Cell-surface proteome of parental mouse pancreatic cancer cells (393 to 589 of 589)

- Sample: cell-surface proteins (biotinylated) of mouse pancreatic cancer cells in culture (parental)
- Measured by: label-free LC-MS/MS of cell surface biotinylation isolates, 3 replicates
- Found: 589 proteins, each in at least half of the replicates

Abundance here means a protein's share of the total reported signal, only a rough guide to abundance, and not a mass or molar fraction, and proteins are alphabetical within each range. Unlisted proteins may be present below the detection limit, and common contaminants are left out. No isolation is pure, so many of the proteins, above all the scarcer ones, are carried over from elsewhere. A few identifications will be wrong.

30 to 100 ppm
symbol,accession,known location
Acvr1,P37172,membrane
Aldoa,P05064,cytoplasm and myofibril
Anxa4,P97429,zymogen granule membrane
Atic,Q9CWJ9,cytoplasm and cytosol
Bmpr1a,P36895,cell membrane and cell surface
Cadm4,Q8R464,membrane
Cct2,P80314,cytoplasm
Cd2ap,Q9JLQ0,cytoplasm and cytoskeleton
Coro1b,Q9WUM3,cytoplasm and cytoskeleton
Cpd,O89001,cell membrane
Csrp2,P97314,nucleus
Cttn,Q60598,cytoplasm and cytoskeleton
Dnaja1,P63037,membrane and cytoplasm
Enpp4,Q8BTJ4,cell membrane
Gmps,Q3THK7,cytoplasm and cytosol
Hectd1,Q69ZR2,
Hmgcs1,Q8JZK9,cytoplasm
Hsdl1,Q8BTX9,mitochondrion
Hspe1,Q64433,mitochondrion
Hsph1,Q61699,cytoplasm and nucleus
Iars1,Q8BU30,cytoplasm and cytosol
Il17ra,Q60943,cell membrane
Lman2,Q9DBH5,Golgi
Lrba,Q9ESE1,cell membrane and endoplasmic reticulum
M6pr,P24668,lysosome
Marcks,P26645,cell membrane and cytoplasm
Mcm4,P49717,nucleus and chromosome
Mfge8,P21956,membrane and secreted
Myl6,Q60605,
Nasp,Q99MD9,cytoplasm and nucleus
Nbeal2,Q6ZQA0,endoplasmic reticulum
Ndc1,Q8VCB1,nucleus and nuclear pore complex
Paics,Q9DCL9,
Pcna,P17918,nucleus
Pfn1,P62962,cytoplasm and cytoskeleton
Picalm,Q7M6Y3,cell membrane and membrane
Plxnd1,Q3UH93,cell membrane and cell projection
Ptpre,P49446,cell membrane and cytoplasm
Rab14,Q91V41,recycling endosome and early endosome membrane
Rab7a,P51150,cytoplasmic vesicle and phagosome membrane
Rnh1,Q91VI7,cytoplasm and nucleus
Rps27,Q6ZWU9,cytoplasm and nucleus
Rtn3,Q9ES97,endoplasmic reticulum and Golgi
Selp,Q01102,cell membrane
Sfxn1,Q99JR1,mitochondrion
Slc29a2,Q61672,apical cell membrane and basolateral cell membrane
Slc4a4,O88343,basolateral cell membrane and cell membrane
Slc4a7,Q8BTY2,basolateral cell membrane and apical cell membrane
Slc5a3,Q9JKZ2,apical cell membrane and basolateral cell membrane
Specc1,Q5SXY1,nucleus and membrane
Spn,P15702,membrane and cell projection
Srrt,Q99MR6,nucleus and nucleoplasm
Steap1,Q9CWR7,endosome membrane and cell membrane
Tmx1,Q8VBT0,endoplasmic reticulum and mitochondrion
Tmx2,Q9D710,endoplasmic reticulum and mitochondrion
Tns4,Q8BZ33,cell junction and focal adhesion
Tspan15,F7BWT7,cell membrane and late endosome membrane
Zc3h18,Q0P678,nucleus

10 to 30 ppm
gene name,accession,known location
Abhd12,Q99LR1,endoplasmic reticulum and mitochondrion
Acox1,Q9R0H0,peroxisome
Ahcy,P50247,cytoplasm and melanosome
Aldh18a1,Q9Z110,mitochondrion
Aldh2,P47738,mitochondrion
Ankh,Q9JHZ2,cell membrane
Ano1,Q8BHY3,apical cell membrane and presynapse
Areg,P31955,membrane
Atxn10,P28658,cytoplasm and perinuclear region
Bag6,Q9Z1R2,cytoplasm and cytosol
Bzw2,Q91VK1,cytoplasm
Camk2d,Q6PHZ2,cell membrane and sarcolemma
Cat,P24270,peroxisome
Cct4,P80315,cytoplasm and melanosome
Cct6a,P80317,cytoplasm
Cct8,P42932,cytoplasm and cytoskeleton
Cd82,P40237,cell membrane and cytoplasmic vesicle
Cip2a,Q8BWY9,cytoplasm and chromosome
Clip1,Q922J3,cytoplasm and cytoskeleton
Cluh,Q5SW19,cytoplasm and cytoplasmic granule
Cnnm3,Q32NY4,cell membrane
Copa,Q8CIE6,cytoplasm and Golgi
Copg1,Q9QZE5,cytoplasm and cytosol
Crim1,Q9JLL0,membrane
Cse1l,Q9ERK4,cytoplasm and nucleus
Cyb5a,P56395,endoplasmic reticulum and microsome membrane
Dst,Q91ZU6,cytoplasm and cytoskeleton
Eef1b,O70251,
Ehbp1l1,Q99MS7,endosome and recycling endosome
Ehd1,Q9WVK4,recycling endosome membrane and early endosome membrane
Eif3b,Q8JZQ9,cytoplasm and stress granule
Eif3c,Q8R1B4,cytoplasm
Epha7,Q61772,cell membrane
Erbin,Q80TH2,cell junction and hemidesmosome
Ercc6l,Q8BHK9,chromosome and centromere
Ghr,P16882,cell membrane and secreted
Golim4,Q8BXA1,Golgi and endosome membrane
Hdgfl2,Q3UMU9,cytoplasm and nucleus
Hk1,P17710,mitochondrion and cytoplasm
Hspa4l,P48722,cytoplasm and nucleus
Ide,Q9JHR7,cytoplasm and cytosol
Igsf11,P0C673,cell membrane
Impdh2,P24547,cytoplasm and nucleus
Itpr3,P70227,endoplasmic reticulum and cytoplasmic vesicle
Kars1,Q99MN1,cytoplasm and cytosol
Khsrp,Q3U0V1,nucleus and cytoplasm
Lima1,Q9ERG0,cytoplasm and cell junction
Lmna,P48678,nucleus and nucleoplasm
Lpp,Q8BFW7,nucleus and cytoplasm
Lrp2,A2ARV4,apical cell membrane and endosome lumen
Lrrc66,Q8K0B3,membrane
Ltbr,P50284,membrane
Me1,P06801,cytoplasm
Megf9,Q8BH27,membrane
Muc1,Q02496,apical cell membrane and cell membrane
Myo18a,Q9JMH9,Golgi and cytoplasm
Nap1l1,P28656,nucleus and cytoplasm
Nbea,Q9EPN1,membrane and endomembrane system
Niban1,Q3UW53,cytoplasm and membrane
Nup93,Q8BJ71,nucleus and nuclear pore complex
Phldb1,Q6PDH0,
Phldb2,Q8K1N2,cytoplasm and membrane
Pitrm1,Q8K411,mitochondrion
Plxna4,Q80UG2,cell membrane
Ppp6r3,Q922D4,cytoplasm and nucleus
Prdx2,Q61171,cytoplasm
Prrc2c,Q3TLH4,cytoplasm and stress granule
Ran,P62827,nucleus and cytoplasm
Ranbp3,Q9CT10,cytoplasm and nucleus
Rangap1,P46061,cytoplasm and nucleus
Rpl38,Q9JJI8,cytoplasm
Rps21,Q9CQR2,cytoplasm and cytosol
Sbno1,Q689Z5,nucleus
Scd2/Scd3/Scd1,P13011,endoplasmic reticulum and microsome membrane
Sema4d,O09126,cell membrane
Serbp1,Q9CY58,cytoplasm and nucleus
Serf2/Serf1,P84102,
Serpine1,P22777,secreted
Slc1a5,P51912,cell membrane and melanosome
Slc26a2,Q62273,cell membrane and apical cell membrane
Slc39a14,Q75N73,cell membrane and apical cell membrane
Slc5a6,Q5U4D8,cell membrane and apical cell membrane
Slc7a11,Q9WTR6,cell membrane and cell projection
St13,Q99L47,cytoplasm
Supt5h,O55201,nucleus
Supt6h,Q62383,nucleus
Tgfbr1,Q64729,cell membrane and cell junction
Timm50,Q9D880,mitochondrion
Tkt,P40142,
Tmx3,Q8BXZ1,endoplasmic reticulum
Tnfrsf1a,P25118,cell membrane and Golgi
Tnpo1,Q8BFY9,cytoplasm and nucleus
Tor1aip1,Q921T2,nucleus
Ttyh3,Q6P5F7,cell membrane
Ubap2l,Q80X50,nucleus and chromosome
Ubr5,Q80TP3,nucleus and cytoplasm
Usp5,P56399,cytoplasm and stress granule
Vapa,Q9WV55,endoplasmic reticulum and cell membrane
Vasp,P70460,cytoplasm and cytoskeleton
Vmp1,Q99KU0,endoplasmic reticulum and cell membrane
Ywhae,P62259,nucleus and cytoplasm

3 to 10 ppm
gene name,accession,known location
Clint1,Q99KN9,cytoplasm and perinuclear region
Clptm1,Q8VBZ3,membrane
Csrp1,P97315,nucleus
Cyfip1,Q7TMB8,cytoplasm and perinuclear region
Eef1d,P57776,nucleus
Fxr1,Q61584,cytoplasm and cytoplasmic ribonucleoprotein granule
Gfpt1,P47856,
Ipo11,Q8K2V6,cytoplasm and nucleus
Kif15,Q6P9L6,cytoplasm and cytoskeleton
Lad1,P57016,secreted and extracellular space
Lrrfip1,Q3UZ39,nucleus and cytoplasm
Mcm6,P97311,nucleus and chromosome
Mme,Q61391,cell membrane
Ncor1,Q60974,nucleus
Ncor2,Q9WU42,nucleus
Nolc1,E9Q5C9,nucleus and nucleolus
Ociad2,Q9D8W7,endosome and mitochondrion
Pdxdc1,Q99K01,
Plaa,P27612,nucleus and cytoplasm
Pml,Q60953,nucleus and nucleoplasm
Ptma,P26350,nucleus
Reep5,Q60870,endoplasmic reticulum and sarcoplasmic reticulum membrane
Scarf2,P59222,membrane
Scrib,Q80U72,cell membrane and cell junction
Sf3a1,Q8K4Z5,nucleus
Sypl1,O09117,cytoplasmic vesicle membrane and melanosome
Tgoln1/Tgoln2,Q62313,cell membrane and Golgi
Thrap3,Q569Z6,nucleus and nucleoplasm
Tjap1,Q9DCD5,Golgi and cell junction
Uba6,Q8C7R4,
Uqcrc2,Q9DB77,mitochondrion
Usp34,Q6ZQ93,
Zyx,Q62523,cytoplasm and cytoskeleton

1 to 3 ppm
symbol,accession
Cast,P51125
Map4k4,P97820
Patj,Q63ZW7
Zzef1,Q5SSH7

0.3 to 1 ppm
symbol,accession,known location
Tmem51,Q99LG1,membrane